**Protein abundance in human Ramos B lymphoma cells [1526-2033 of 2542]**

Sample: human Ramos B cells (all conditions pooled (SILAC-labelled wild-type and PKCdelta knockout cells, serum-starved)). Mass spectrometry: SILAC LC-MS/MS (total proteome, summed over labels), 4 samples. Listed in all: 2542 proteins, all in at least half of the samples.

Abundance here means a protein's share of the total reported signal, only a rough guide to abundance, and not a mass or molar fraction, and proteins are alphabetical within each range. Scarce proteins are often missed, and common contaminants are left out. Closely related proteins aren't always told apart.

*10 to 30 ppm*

| gene | protein name |
| --- | --- |
| ACADSB | Short/branched chain specific acyl-CoA dehydrogenase, mitochondrial |
| ACBD3 | Golgi resident protein GCP60 |
| ACTBL2 | Beta-actin-like protein 2 |
| ACYP1 | Acylphosphatase-1 |
| AP2B1 | AP-2 complex subunit beta |
| ATAD1 | Outer mitochondrial transmembrane helix translocase |
| ATP6V1F | V-type proton ATPase subunit F |
| CDC73 | Parafibromin |
| CDK5 | Cyclin-dependent kinase 5 |
| CLASP2 | CLIP-associating protein 2 |
| COPS8 | COP9 signalosome complex subunit 8 |
| CPNE1 | Copine-1 |
| CRKL | Crk-like protein |
| CTCF | Transcriptional repressor CTCF |
| CTH | Cystathionine gamma-lyase |
| CYRIA | CYFIP-related Rac1 interactor A |
| DCAF13 | DDB1- and CUL4-associated factor 13 |
| DIMT1 | Dimethyladenosine transferase |
| DOCK8 | Dedicator of cytokinesis protein 8 |
| DR1 | Protein Dr1 |
| DYNC1I2 | Cytoplasmic dynein 1 intermediate chain 2 |
| ECHDC1 | Ethylmalonyl-CoA decarboxylase |
| ELP1 | Elongator complex protein 1 |
| EXOSC6 | Exosome complex component MTR3 |
| FAM162A | Protein FAM162A |
| FAS | Tumor necrosis factor receptor superfamily member 6 |
| FIS1 | Mitochondrial fission 1 protein |
| FTH1 | Ferritin heavy chain |
| FTO | Alpha-ketoglutarate-dependent dioxygenase FTO |
| GCA | Grancalcin |
| GCDH | Glutaryl-CoA dehydrogenase, mitochondrial |
| GNB2 | Guanine nucleotide-binding protein G(I)/G(S)/G(T) subunit beta-2 |
| GRSF1 | G-rich sequence factor 1 |
| HMGN2 | Non-histone chromosomal protein HMG-17 |
| HMOX2 | Heme oxygenase 2 |
| ILKAP | Integrin-linked kinase-associated serine/threonine phosphatase 2C |
| IMP3 | U3 small nucleolar ribonucleoprotein protein IMP3 |
| ITGB2 | Integrin beta-2 |
| JPT2 | Jupiter microtubule associated homolog 2 |
| KDM3B | Lysine-specific demethylase 3B |
| KRAS/NRAS | GTPase KRas |
| LIMK2 | LIM domain kinase 2 |
| LPCAT1 | Lysophosphatidylcholine acyltransferase 1 |
| MAPK3 | Mitogen-activated protein kinase 3 |
| MPP1 | 55 kDa erythrocyte membrane protein |
| MRPL11 | Large ribosomal subunit protein uL11m |
| MRPL39 | Large ribosomal subunit protein mL39 |
| MRPL4 | Large ribosomal subunit protein uL4m |
| MRPS11 | Small ribosomal subunit protein uS11m |
| MRPS18B | Small ribosomal subunit protein mS40 |
| MRPS2 | Small ribosomal subunit protein uS2m |
| MRPS25 | Small ribosomal subunit protein mS25 |
| MTRR | Methionine synthase reductase |
| NCF1/NCF1B/NCF1C | Neutrophil cytosol factor 1 |
| NOC3L | Nucleolar complex protein 3 homolog |
| NRDC | Nardilysin |
| NUDCD1 | NudC domain-containing protein 1 |
| NUDCD2 | NudC domain-containing protein 2 |
| NUP54 | Nucleoporin p54 |
| PDCD6 | Programmed cell death protein 6 |
| PDCL3 | Phosducin-like protein 3 |
| PDXK | Pyridoxal kinase |
| PIK3AP1 | Phosphoinositide 3-kinase adapter protein 1 |
| PLEC | Plectin |
| POLD2 | DNA polymerase delta subunit 2 |
| POLDIP3 | Polymerase delta-interacting protein 3 |
| POLR2F | DNA-directed RNA polymerases I, II, and III subunit RPABC2 |
| PPIG | Peptidyl-prolyl cis-trans isomerase G |
| PPME1 | Protein phosphatase methylesterase 1 |
| PRIM2 | DNA primase large subunit |
| PRKCD | Protein kinase C delta type |
| PRPF31 | U4/U6 small nuclear ribonucleoprotein Prp31 |
| PRPSAP1 | Phosphoribosyl pyrophosphate synthase-associated protein 1 |
| PRXL2A | Peroxiredoxin-like 2A |
| PSMB10 | Proteasome subunit beta type-10 |
| PSMD10 | 26S proteasome non-ATPase regulatory subunit 10 |
| PTPA | Serine/threonine-protein phosphatase 2A activator |
| PUM3 | Pumilio homolog 3 |
| RAB6A/RAB6B | Ras-related protein Rab-6A |
| RBM17 | Splicing factor 45 |
| RER1 | Protein RER1 |
| RIMOC1 | RAB7A-interacting MON1-CCZ1 complex subunit 1 |
| ROCK2 | Rho-associated protein kinase 2 |
| RRAS2 | Ras-related protein R-Ras2 |
| RSU1 | Ras suppressor protein 1 |
| SACM1L | Phosphatidylinositol-3-phosphatase SAC1 |
| SCAMP2 | Secretory carrier-associated membrane protein 2 |
| SCFD1 | Sec1 family domain-containing protein 1 |
| SEPHS1 | Selenide, water dikinase 1 |
| SH3BGRL3 | SH3 domain-binding glutamic acid-rich-like protein 3 |
| SRP19 | Signal recognition particle 19 kDa protein |
| SSR1 | Translocon-associated protein subunit alpha |
| SUPT4H1 | Transcription elongation factor SPT4 |
| SYMPK | Symplekin |
| TBL3 | Transducin beta-like protein 3 |
| TERF2IP | Telomeric repeat-binding factor 2-interacting protein 1 |
| TIPRL | TIP41-like protein |
| TMEM33 | Transmembrane protein 33 |
| TNPO3 | Transportin-3 |
| UBA3 | NEDD8-activating enzyme E1 catalytic subunit |
| UBE2C | Ubiquitin-conjugating enzyme E2 C |
| UBE2O | (E3-independent) E2 ubiquitin-conjugating enzyme |
| UBXN1 | UBX domain-containing protein 1 |
| USP39 | Ubiquitin carboxyl-terminal hydrolase 39 |
| WDR74 | WD repeat-containing protein 74 |
| WDR82 | WD repeat-containing protein 82 |
| XPO5 | Exportin-5 |
| ZNRD2 | Protein ZNRD2 |
| ZW10 | Centromere/kinetochore protein zw10 homolog |

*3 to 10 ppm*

| gene name | protein name |
| --- | --- |
| AAAS | Aladin |
| AATF | Protein AATF |
| ABCD3 | ATP-binding cassette sub-family D member 3 |
| ABHD14B | Putative protein-lysine deacylase ABHD14B |
| ABRAXAS2 | BRISC complex subunit Abraxas 2 |
| ACAA1 | 3-ketoacyl-CoA thiolase, peroxisomal |
| ACOT1/ACOT2 | Acyl-coenzyme A thioesterase 1 |
| ACSL3 | Fatty acid CoA ligase Acsl3 |
| ADD1 | Alpha-adducin |
| ADNP | Activity-dependent neuroprotector homeobox protein |
| AGFG1 | Arf-GAP domain and FG repeat-containing protein 1 |
| AHCYL1/AHCYL2 | S-adenosylhomocysteine hydrolase-like protein 1 |
| AK3 | GTP:AMP phosphotransferase AK3, mitochondrial |
| ALDH1B1 | Aldehyde dehydrogenase X, mitochondrial |
| ALDH3A2 | Aldehyde dehydrogenase family 3 member A2 |
| AP1M1 | AP-1 complex subunit mu-1 |
| AP2M1 | AP-2 complex subunit mu |
| ARFGAP2 | ADP-ribosylation factor GTPase-activating protein 2 |
| ARFIP1 | Arfaptin-1 |
| ARHGAP17 | Rho GTPase-activating protein 17 |
| ARHGEF1 | Rho guanine nucleotide exchange factor 1 |
| ARL2 | ADP-ribosylation factor-like protein 2 |
| ARL6IP4 | ADP-ribosylation factor-like protein 6-interacting protein 4 |
| ARL8B | ADP-ribosylation factor-like protein 8B |
| ASMTL | Probable bifunctional dTTP/UTP pyrophosphatase/methyltransferase protein |
| ATOX1 | Copper transport protein ATOX1 |
| ATP2A3 | Sarcoplasmic/endoplasmic reticulum calcium ATPase 3 |
| ATP5IF1 | ATPase inhibitor, mitochondrial |
| ATP6V1C1 | V-type proton ATPase subunit C 1 |
| ATP6V1D | V-type proton ATPase subunit D |
| AUP1 | Lipid droplet-regulating VLDL assembly factor AUP1 |
| BABAM2 | BRISC and BRCA1-A complex member 2 |
| BAG5 | BAG family molecular chaperone regulator 5 |
| BCAS2 | Pre-mRNA-splicing factor SPF27 |
| BCKDHB | 2-oxoisovalerate dehydrogenase subunit beta, mitochondrial |
| BID | BH3-interacting domain death agonist |
| BLVRB | Flavin reductase (NADPH) |
| BRI3BP | BRI3-binding protein |
| BST2 | Bone marrow stromal antigen 2 |
| CAB39L | Calcium-binding protein 39-like |
| CAMK2G | Calcium/calmodulin-dependent protein kinase type II subunit gamma |
| CAPG | Macrophage-capping protein |
| CBFB | Core-binding factor subunit beta |
| CCAR1 | Cell division cycle and apoptosis regulator protein 1 |
| CCDC138 | Coiled-coil domain-containing protein 138 |
| CD19 | B-lymphocyte antigen CD19 |
| CD38 | ADP-ribosyl cyclase/cyclic ADP-ribose hydrolase 1 |
| CD59 | CD59 glycoprotein |
| CD79A | B-cell antigen receptor complex-associated protein alpha chain |
| CD9 | CD9 antigen |
| CDK10/PCM1 | Cyclin-dependent kinase 10 |
| CDK2/CDK3 | Cyclin-dependent kinase 2 |
| CEP170 | Centrosomal protein of 170 kDa |
| CERS2 | Ceramide synthase 2 |
| CHAF1B | Chromatin assembly factor 1 subunit B |
| CHD1L | Chromodomain-helicase-DNA-binding protein 1-like |
| CHD3 | Chromodomain-helicase-DNA-binding protein 3 |
| CHD7 | Chromodomain-helicase-DNA-binding protein 7 |
| CLPTM1 | Putative lipid scramblase CLPTM1 |
| CNOT10 | CCR4-NOT transcription complex subunit 10 |
| CNOT11 | CCR4-NOT transcription complex subunit 11 |
| COIL | Coilin |
| COX6B1 | Cytochrome c oxidase subunit 6B1 |
| CPOX | Oxygen-dependent coproporphyrinogen-III oxidase, mitochondrial |
| CPSF1 | Cleavage and polyadenylation specificity factor subunit 1 |
| CPSF4 | Cleavage and polyadenylation specificity factor subunit 4 |
| CPT2 | Carnitine O-palmitoyltransferase 2, mitochondrial |
| CRYBB1 | Beta-crystallin B1 |
| CSNK1A1 | Casein kinase I isoform alpha |
| CSTF3 | Cleavage stimulation factor subunit 3 |
| CTBP1/CTBP2 | C-terminal-binding protein 1 |
| CTSZ | Cathepsin Z |
| CUL4A | Cullin-4A |
| CWC15 | Spliceosome-associated protein CWC15 homolog |
| CYRIB | CYFIP-related Rac1 interactor B |
| DCTN3 | Dynactin subunit 3 |
| DCTN4 | Dynactin subunit 4 |
| DCXR | L-xylulose reductase |
| DDI2 | Protein DDI1 homolog 2 |
| DDX23 | Probable ATP-dependent RNA helicase DDX23 |
| DDX47 | Probable ATP-dependent RNA helicase DDX47 |
| DDX56 | Probable ATP-dependent RNA helicase DDX56 |
| DHFR | Dihydrofolate reductase |
| DHX29 | ATP-dependent RNA helicase DHX29 |
| DHX36 | ATP-dependent DNA/RNA helicase DHX36 |
| DIP2B | Disco-interacting protein 2 homolog B |
| DNAJA3 | DnaJ homolog subfamily A member 3, mitochondrial |
| DNAJB11 | DnaJ homolog subfamily B member 11 |
| DNAJC11 | DnaJ homolog subfamily C member 11 |
| DNAJC2 | DnaJ homolog subfamily C member 2 |
| DTD1 | D-aminoacyl-tRNA deacylase 1 |
| EIF1B | Eukaryotic translation initiation factor 1b |
| EIF2AK2 | Interferon-induced, double-stranded RNA-activated protein kinase |
| EIF2B3 | Translation initiation factor eIF2B subunit gamma |
| EIF2D | Eukaryotic translation initiation factor 2D |
| ELAC2 | Zinc phosphodiesterase ELAC protein 2 |
| ELP2 | Elongator complex protein 2 |
| EML4 | Echinoderm microtubule-associated protein-like 4 |
| ENDOG | Endonuclease G, mitochondrial |
| EXOSC2 | Exosome complex component RRP4 |
| EXOSC7 | Exosome complex component RRP42 |
| FAHD2A/FAHD2B | Oxaloacetate tautomerase FAHD2A, mitochondrial |
| FAM107B | Protein FAM107B |
| FAM50A | Protein FAM50A |
| FANCI | Fanconi anemia group I protein |
| FER | Tyrosine-protein kinase Fer |
| FIP1L1 | Pre-mRNA 3'-end-processing factor FIP1 |
| FKBP8 | Peptidyl-prolyl cis-trans isomerase FKBP8 |
| FLOT2 | Flotillin-2 |
| FNBP1 | Formin-binding protein 1 |
| FNTA | Protein farnesyltransferase/geranylgeranyltransferase type-1 subunit alpha |
| FRG1 | Protein FRG1 |
| FTL | Ferritin light chain |
| FXR1 | RNA-binding protein FXR1 |
| GAPVD1 | GTPase-activating protein and VPS9 domain-containing protein 1 |
| GEMIN5 | Gem-associated protein 5 |
| GET4 | Golgi to ER traffic protein 4 homolog |
| GINS2 | DNA replication complex GINS protein PSF2 |
| GLMN | Glomulin |
| GMPR2 | GMP reductase 2 |
| GNPNAT1 | Glucosamine 6-phosphate N-acetyltransferase |
| GON7 | EKC/KEOPS complex subunit GON7 |
| GORASP2 | Golgi reassembly-stacking protein 2 |
| GSTM2 | Glutathione S-transferase Mu 2 |
| GTF2E1 | General transcription factor IIE subunit 1 |
| GTSF1 | Gametocyte-specific factor 1 |
| GYS1 | Glycogen [starch] synthase, muscle |
| H1-10 | Histone H1.10 |
| HDHD2 | Haloacid dehalogenase-like hydrolase domain-containing protein 2 |
| HGH1 | Protein HGH1 homolog |
| HLA-DPA1 | HLA class II histocompatibility antigen, DP alpha 1 chain |
| HMCES | Abasic site processing protein HMCES |
| HMGN3 | High mobility group nucleosome-binding domain-containing protein 3 |
| HNRNPH2 | Heterogeneous nuclear ribonucleoprotein H2 |
| HNRNPLL | Heterogeneous nuclear ribonucleoprotein L-like |
| HPCA/HPCAL1/NCALD | Neuron-specific calcium-binding protein hippocalcin |
| HSBP1 | Heat shock factor-binding protein 1 |
| ICAM1 | Intercellular adhesion molecule 1 |
| IFT25 | Intraflagellar transport protein 25 homolog |
| IGBP1 | Immunoglobulin-binding protein 1 |
| IK | Protein Red |
| ILK | Scaffold protein ILK |
| IMPDH1 | Inosine-5'-monophosphate dehydrogenase 1 |
| INTS3 | Integrator complex subunit 3 |
| ISG15 | Ubiquitin-like protein ISG15 |
| ISOC1 | Isochorismatase domain-containing protein 1 |
| KIF11 | Kinesin-like protein KIF11 |
| KIF2C | Kinesin-like protein KIF2C |
| KLHL6 | Kelch-like protein 6 |
| KPNA1/KPNA6/KPNA5 | Importin subunit alpha-5 |
| KYAT3 | Kynurenine--oxoglutarate transaminase 3 |
| LAMTOR3 | Ragulator complex protein LAMTOR3 |
| LAMTOR5 | Ragulator complex protein LAMTOR5 |
| LANCL1 | Glutathione S-transferase LANCL1 |
| LARP4 | La-related protein 4 |
| LIG1 | DNA ligase 1 |
| LIMS1 | LIM and senescent cell antigen-like-containing domain protein 1 |
| LIN28B | Protein lin-28 homolog B |
| LIN7C/LIN7A | Protein lin-7 homolog C |
| LMNB2 | Lamin-B2 |
| LRWD1 | Leucine-rich repeat and WD repeat-containing protein 1 |
| LSM1 | U6 snRNA-associated Sm-like protein LSm1 |
| LSM14A | Protein LSM14 homolog A |
| LSM4 | U6 snRNA-associated Sm-like protein LSm4 |
| LSM8 | U6 snRNA-associated Sm-like protein LSm8 |
| LYPLA2 | Acyl-protein thioesterase 2 |
| MAP2K2 | Dual specificity mitogen-activated protein kinase kinase 2 |
| MAP4K4 | Mitogen-activated protein kinase kinase kinase kinase 4 |
| MARS2 | Methionine--tRNA ligase, mitochondrial |
| MAVS | Mitochondrial antiviral-signaling protein |
| MAZ | Myc-associated zinc finger protein |
| MCAT | Malonyl-CoA-acyl carrier protein transacylase, mitochondrial |
| MCCC2 | Methylcrotonoyl-CoA carboxylase beta chain, mitochondrial |
| MDN1 | Midasin |
| MEF2B | Myocyte-specific enhancer factor 2B |
| MEMO1 | Protein MEMO1 |
| METTL1 | tRNA (guanine-N(7)-)-methyltransferase |
| MFAP1 | Microfibrillar-associated protein 1 |
| MICAL1 | [F-actin]-monooxygenase MICAL1 |
| MLEC | Malectin |
| MPHOSPH10 | U3 small nucleolar ribonucleoprotein protein MPP10 |
| MPHOSPH6 | M-phase phosphoprotein 6 |
| MRPL13 | Large ribosomal subunit protein uL13m |
| MRPL14 | Large ribosomal subunit protein uL14m |
| MRPL15 | Large ribosomal subunit protein uL15m |
| MRPL16 | Large ribosomal subunit protein uL16m |
| MRPL17 | Large ribosomal subunit protein bL17m |
| MRPL23 | Large ribosomal subunit protein uL23m |
| MRPL27 | Large ribosomal subunit protein bL27m |
| MRPL37 | Large ribosomal subunit protein mL37 |
| MRPL40 | Large ribosomal subunit protein mL40 |
| MRPL44 | Large ribosomal subunit protein mL44 |
| MRPL50 | Large ribosomal subunit protein mL50 |
| MRPS31 | Small ribosomal subunit protein mS31 |
| MRPS5 | Small ribosomal subunit protein uS5m |
| MRPS6 | Small ribosomal subunit protein bS6m |
| MSI2 | RNA-binding protein Musashi homolog 2 |
| MTA1 | Metastasis-associated protein MTA1 |
| MTMR12 | Myotubularin-related protein 12 |
| MYDGF | Myeloid-derived growth factor |
| MYG1 | MYG1 exonuclease |
| MYO15A | Unconventional myosin-XV |
| NAA25 | N-alpha-acetyltransferase 25, NatB auxiliary subunit |
| NADK2 | NAD kinase 2, mitochondrial |
| NAE1 | NEDD8-activating enzyme E1 regulatory subunit |
| NANS | N-acetylneuraminate-9-phosphate synthase |
| NCBP2 | Nuclear cap-binding protein subunit 2 |
| NDUFA11 | NADH dehydrogenase [ubiquinone] 1 alpha subcomplex subunit 11 |
| NDUFA7 | NADH dehydrogenase [ubiquinone] 1 alpha subcomplex subunit 7 |
| NDUFA8 | NADH dehydrogenase [ubiquinone] 1 alpha subcomplex subunit 8 |
| NDUFB3 | NADH dehydrogenase [ubiquinone] 1 beta subcomplex subunit 3 |
| NDUFS8 | NADH dehydrogenase [ubiquinone] iron-sulfur protein 8, mitochondrial |
| NELFA | Negative elongation factor A |
| NELFB | Negative elongation factor B |
| NFKB2 | Nuclear factor NF-kappa-B p100 subunit |
| NGDN | Neuroguidin |
| NGLY1 | Peptide-N(4)-(N-acetyl-beta-glucosaminyl)asparagine amidase |
| NHLRC2 | NHL repeat-containing protein 2 |
| NIPSNAP2 | Protein NipSnap homolog 2 |
| NLE1 | Notchless protein homolog 1 |
| NOL10 | Nucleolar protein 10 |
| NOL7 | U3 small nucleolar RNA-associated protein NOL7 |
| NOP9 | Nucleolar protein 9 |
| NOSIP | Nitric oxide synthase-interacting protein |
| NRBP1 | Nuclear receptor-binding protein |
| NSUN5/NSUN5P1/NSUN5P2 | 28S rRNA (cytosine-C(5))-methyltransferase |
| NT5C2 | Cytosolic purine 5'-nucleotidase |
| NTPCR | Cancer-related nucleoside-triphosphatase |
| NUBP2 | Cytosolic Fe-S cluster assembly factor NUBP2 |
| NUP107 | Nuclear pore complex protein Nup107 |
| NUP214 | Nuclear pore complex protein Nup214 |
| NUP35 | Nucleoporin NUP35 |
| NUP37 | Nucleoporin Nup37 |
| NUP62 | Nuclear pore glycoprotein p62 |
| NUP85 | Nuclear pore complex protein Nup85 |
| OGFOD1 | Prolyl 3-hydroxylase OGFOD1 |
| OSBPL11 | Oxysterol-binding protein-related protein 11 |
| OSBPL8 | Oxysterol-binding protein-related protein 8 |
| OTUD6B | Deubiquitinase OTUD6B |
| PAF1 | RNA polymerase II-associated factor 1 homolog |
| PAFAH1B1 | Platelet-activating factor acetylhydrolase IB subunit beta |
| PAX2 | Paired box protein Pax-2 |
| PBDC1 | Protein PBDC1 |
| PCK2 | Phosphoenolpyruvate carboxykinase [GTP], mitochondrial |
| PDXDC1 | Pyridoxal-dependent decarboxylase domain-containing protein 1 |
| PEX19 | Peroxisomal biogenesis factor 19 |
| PGM3 | Phosphoacetylglucosamine mutase |
| PIN4 | Peptidyl-prolyl cis-trans isomerase NIMA-interacting 4 |
| PLEKHF2 | Pleckstrin homology domain-containing family F member 2 |
| PLK1 | Serine/threonine-protein kinase PLK1 |
| PNO1 | RNA-binding protein PNO1 |
| POLDIP2 | Polymerase delta-interacting protein 2 |
| POLE3 | DNA polymerase epsilon subunit 3 |
| POLR1G | DNA-directed RNA polymerase I subunit RPA34 |
| POLR2A | DNA-directed RNA polymerase II subunit RPB1 |
| POU2AF1 | POU domain class 2-associating factor 1 |
| PPHLN1 | Periphilin-1 |
| PPID | Peptidyl-prolyl cis-trans isomerase D |
| PPIE | Peptidyl-prolyl cis-trans isomerase E |
| PPP1R2B/PPP1R2 | Protein phosphatase inhibitor 2 family member B |
| PPP3CA | Protein phosphatase 3 catalytic subunit alpha |
| PPP4C | Serine/threonine-protein phosphatase 4 catalytic subunit |
| PPP4R3A/DHRS7B | Serine/threonine-protein phosphatase 4 regulatory subunit 3A |
| PPP6R1 | Serine/threonine-protein phosphatase 6 regulatory subunit 1 |
| PPP6R3 | Serine/threonine-protein phosphatase 6 regulatory subunit 3 |
| PRKAR1A | cAMP-dependent protein kinase type I-alpha regulatory subunit |
| PRKRA | Interferon-inducible double-stranded RNA-dependent protein kinase activator A |
| PRPF6 | Pre-mRNA-processing factor 6 |
| PRPS2 | Ribose-phosphate pyrophosphokinase 2 |
| PSMB9 | Proteasome subunit beta type-9 |
| PSMD5 | 26S proteasome non-ATPase regulatory subunit 5 |
| PSPH | Phosphoserine phosphatase |
| PTCD3 | Small ribosomal subunit protein mS39 |
| PTER | N-acetyltaurine hydrolase |
| PWP2 | Periodic tryptophan protein 2 homolog |
| PYCR1 | Pyrroline-5-carboxylate reductase 1, mitochondrial |
| PYCR2 | Pyrroline-5-carboxylate reductase 2 |
| PYM1 | Partner of Y14 and mago |
| QPRT | Nicotinate-nucleotide pyrophosphorylase [carboxylating] |
| RAB1A | Ras-related protein Rab-1A |
| RAB3GAP1 | Rab3 GTPase-activating protein catalytic subunit |
| RABGGTB | Geranylgeranyl transferase type-2 subunit beta |
| RAD23A | UV excision repair protein RAD23 homolog A |
| RBM10 | RNA-binding protein 10 |
| RBM15 | RNA-binding protein 15 |
| RBM22 | Pre-mRNA-splicing factor RBM22 |
| RBM34 | RNA-binding protein 34 |
| RBM42 | RNA-binding protein 42 |
| RBMXL1 | RNA binding motif protein, X-linked-like-1 |
| RCSD1 | CapZ-interacting protein |
| REEP5 | Receptor expression-enhancing protein 5 |
| RELA | Transcription factor p65 |
| RFC1 | Replication factor C subunit 1 |
| RHOT2 | Mitochondrial Rho GTPase 2 |
| RIOX2 | Ribosomal oxygenase 2 |
| RMDN1 | Regulator of microtubule dynamics protein 1 |
| RNASEH2A | Ribonuclease H2 subunit A |
| RNASEH2B | Ribonuclease H2 subunit B |
| RNASEH2C | Ribonuclease H2 subunit C |
| RPP30 | Ribonuclease P protein subunit p30 |
| RPS6KA1 | Ribosomal protein S6 kinase alpha-1 |
| RSF1 | Remodeling and spacing factor 1 |
| RTF1 | RNA polymerase-associated protein RTF1 homolog |
| SAAL1 | Protein SAAL1 |
| SART3 | Spliceosome associated factor 3, U4/U6 recycling protein |
| SCCPDH | Saccharopine dehydrogenase-like oxidoreductase |
| SEC61B | Protein transport protein Sec61 subunit beta |
| SEC63 | Translocation protein SEC63 homolog |
| SH3GLB1 | Endophilin-B1 |
| SIN3A | Paired amphipathic helix protein Sin3a |
| SKIC3 | Superkiller complex protein 3 |
| SLC1A4 | Neutral amino acid transporter A |
| SLC25A19 | Mitochondrial thiamine pyrophosphate carrier |
| SLC25A4 | ADP/ATP translocase 1 |
| SLC2A5 | Solute carrier family 2, facilitated glucose transporter member 5 |
| SLC35A4 | SLC35A4 upstream open reading frame protein |
| SLC4A1AP | Kanadaptin |
| SLC7A1 | High affinity cationic amino acid transporter 1 |
| SLC7A5/SLC7A7/SLC7A6 | Large neutral amino acids transporter small subunit 1 |
| SMAD2/SMAD9/SMAD3/… | Mothers against decapentaplegic homolog 2 |
| SMARCC2 | SWI/SNF complex subunit SMARCC2 |
| SMCHD1 | Structural maintenance of chromosomes flexible hinge domain-containing protein 1 |
| SMS | Spermine synthase |
| SNAPIN | SNARE-associated protein Snapin |
| SNX29/SNX29P2 | Sorting nexin-29 |
| SON | Protein SON |
| SQLE | Squalene monooxygenase |
| SSR3 | Translocon-associated protein subunit gamma |
| STAT3 | Signal transducer and activator of transcription 3 |
| STAU1 | Double-stranded RNA-binding protein Staufen homolog 1 |
| STIM1 | Stromal interaction molecule 1 |
| STUB1 | E3 ubiquitin-protein ligase CHIP |
| STX12 | Syntaxin-12 |
| STXBP2 | Syntaxin-binding protein 2 |
| SUCLG2 | Succinate--CoA ligase [GDP-forming] subunit beta, mitochondrial |
| SUPT6H | Transcription elongation factor SPT6 |
| SUPV3L1 | ATP-dependent RNA helicase SUPV3L1, mitochondrial |
| SYK | Tyrosine-protein kinase SYK |
| SYNJ2BP | Synaptojanin-2-binding protein |
| TACO1 | Translational activator of cytochrome c oxidase 1 |
| TAOK3 | Serine/threonine-protein kinase TAO3 |
| TBCC | Tubulin-specific chaperone C |
| TBCD | Tubulin-specific chaperone D |
| TBCE | Tubulin-specific chaperone E |
| TECR | Very-long-chain enoyl-CoA reductase |
| TERF2 | Telomeric repeat-binding factor 2 |
| TES | Testin |
| TEX10 | Testis-expressed protein 10 |
| TFB1M | Dimethyladenosine transferase 1, mitochondrial |
| THG1L | Probable tRNA(His) guanylyltransferase |
| THOC3 | THO complex subunit 3 |
| THOC5 | THO complex subunit 5 |
| THOC6 | THO complex subunit 6 |
| TICAM2/TMED7 | TIR domain-containing adapter molecule 2 |
| TKFC | Triokinase/FMN cyclase |
| TM9SF2 | Transmembrane 9 superfamily member 2 |
| TMEM126A | Transmembrane protein 126A |
| TMEM14B/ABCF3 | Transmembrane protein 14B |
| TMEM214 | Transmembrane protein 214 |
| TOR1AIP1 | Torsin-1A-interacting protein 1 |
| TPP1 | Tripeptidyl-peptidase 1 |
| TRIP12 | E3 ubiquitin-protein ligase TRIP12 |
| TRMT10C | tRNA methyltransferase 10 homolog C |
| TRMT6 | tRNA (adenine(58)-N(1))-methyltransferase non-catalytic subunit TRM6 |
| TTN | Titin |
| TUBA1A/TUBA3D/TUBA3C/… | Tubulin alpha-1A chain |
| TUBG2/TUBG1 | Tubulin gamma-2 chain |
| TWF1 | Twinfilin-1 |
| TXNDC12 | Thioredoxin domain-containing protein 12 |
| UBA5 | Ubiquitin-like modifier-activating enzyme 5 |
| UBAP2 | Ubiquitin-associated protein 2 |
| UBE2D3/UBE2D2 | Ubiquitin-conjugating enzyme E2 D3 |
| UBE2L6 | Ubiquitin/ISG15-conjugating enzyme E2 L6 |
| UBE2S | Ubiquitin-conjugating enzyme E2 S |
| UBR7 | Putative E3 ubiquitin-protein ligase UBR7 |
| UBXN7 | UBX domain-containing protein 7 |
| UCK2 | Uridine-cytidine kinase 2 |
| UGGT1 | UDP-glucose:glycoprotein glucosyltransferase 1 |
| UNC45A | Protein unc-45 homolog A |
| UPF3B | Regulator of nonsense transcripts 3B |
| USP15 | Ubiquitin carboxyl-terminal hydrolase 15 |
| USP24 | Ubiquitin carboxyl-terminal hydrolase 24 |
| UTP20 | Small subunit processome component 20 homolog |
| UTP6 | U3 small nucleolar RNA-associated protein 6 homolog |
| VPS25 | Vacuolar protein-sorting-associated protein 25 |
| WDR12 | Ribosome biogenesis protein WDR12 |
| WDR46 | WD repeat-containing protein 46 |
| WDR64 | WD repeat-containing protein 64 |
| WDR75 | WD repeat-containing protein 75 |
| WTAP | Pre-mRNA-splicing regulator WTAP |
| XAB2 | Pre-mRNA-splicing factor SYF1 |
| XRCC1 | DNA repair protein XRCC1 |
| YKT6 | Synaptobrevin homolog YKT6 |
| YRDC | Threonylcarbamoyl-AMP synthase |
| ZC3H11A | Zinc finger CCCH domain-containing protein 11A |
| ZC3H4 | Zinc finger CCCH domain-containing protein 4 |
| ZFP91 | E3 ubiquitin-protein ligase ZFP91 |
| ZMPSTE24 | CAAX prenyl protease 1 homolog |
| ZNF512 | Zinc finger protein 512 |